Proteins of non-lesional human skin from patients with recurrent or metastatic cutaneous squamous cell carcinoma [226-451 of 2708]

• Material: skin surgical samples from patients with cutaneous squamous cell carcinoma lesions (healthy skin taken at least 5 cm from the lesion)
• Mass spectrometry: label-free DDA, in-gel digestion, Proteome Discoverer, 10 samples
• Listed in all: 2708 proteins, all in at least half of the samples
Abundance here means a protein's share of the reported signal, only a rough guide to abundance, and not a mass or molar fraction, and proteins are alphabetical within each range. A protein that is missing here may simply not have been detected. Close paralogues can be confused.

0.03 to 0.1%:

• AMBP
• APOE
• C9
• CA2
• CAND1
• CAPG
• CAPN1
• CCT3
• CSTB
• EEF1G
• EPPK1
• FTH1
• HADHB
• HNRNPA2B1
• HSPA8
• IGHG3
• ITIH2
• LRPPRC
• MVP
• ORM1
• PRDX5
• PTGFRN
• PYGB
• RPL10A
• RPL7
• RPL7A
• RPLP0
• TUBB
• TXN
• VAT1
• VDAC2
• YWHAQ

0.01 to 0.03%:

• A1BG
• A2ML1
• ACAA2
• ACADM
• ACLY
• ACSS2
• ACTB
• ACTR2
• ACTR3
• ADH5
• AGT
• AHSG
• AKR1A1
• ALDH1A1
• ALDH3A2
• ALDH7A1
• ALOX15B
• AP3B1
• APOA4
• APOH
• APRT
• ARPC1B
• ARPC2
• ARPC4
• ATIC
• ATP2A2
• ATP5PD
• ATP5PO
• BLMH
• BLVRB
• C5
• CALML3
• CAV1
• CBR1
• CCT2
• CCT4
• CCT6A
• CCT7
• CCT8
• CKAP4
• CKMT1A
• CNDP2
• COASY
• COL17A1
• COPA
• CRABP2
• CTNNA1
• CYB5A
• DARS1
• DDB1
• DECR1
• DHX9
• DLD
• DLST
• DPYSL3
• DSC3
• ECH1
• EEF1D
• EFEMP1
• EHD2
• EIF3A
• EIF4A1
• EIF4A3
• EIF5A
• EPHX1
• EZR
• F2
• FADS2
• FBLN2
• FDPS
• G6PD
• GARS1
• GLO1
• GOT2
• GSS
• GSTO1
• HADHA
• HEBP2
• HK1
• HNRNPA1
• HNRNPA3
• HNRNPC
• HNRNPL
• HNRNPU
• HP1BP3
• HSPA4
• IDE
• IGHG2
• IGKV2D-28
• ILF2
• ILF3
• ITIH1
• ITIH4
• KNG1
• KPNB1
• KRT19
• KRT6A
• KRT7
• KRT77
• LAP3
• LMNB1
• LRP1
• LTA4H
• LTF
• LXN
• MIF
• MYO1C
• MYOF
• NAGK
• NAMPT
• NPEPPS
• NPM1
• NSF
• NUMA1
• PA2G4
• PABPC1
• PARK7
• PCBP1
• PCNA
• PDIA4
• PDIA6
• PGM1
• PGM2
• PKP3
• PPM1G
• PPP2R1A
• PPP3CA
• PRKCSH
• PRXL2A
• PSMA3
• PSMA4
• PSMA6
• PSMA7
• PSMB1
• PSMC2
• PSMD11
• PSMD2
• PSME1
• RAB11B
• RAB7A
• RPL11
• RPL12
• RPL13
• RPL18
• RPL23
• RPL23A
• RPL27
• RPL3
• RPL5
• RPL6
• RPL8
• RPN1
• RPS11
• RPS13
• RPS18
• RPS2
• RPS20
• RPS25
• RRBP1
• S100A10
• S100A6
• S100A9
• SBSN
• SEPTIN2
• SERPINB1
• SERPINB3
• SERPIND1
• SERPINH1
• SH3BGRL
• SLC25A3
• SLC25A5
• SLC4A1
• SND1
• SOD1
• SOD2
• SOD3
• SPTB
• ST13
• STAT2
• STOM
• SULT2B1
• SWAP70
• TGM3
• TPM3
• TPM4
• TTR
• TUBA4A
• TUFM
• TYMP
• UQCRC1
• UQCRC2
• VDAC1
• VPS35
• YWHAG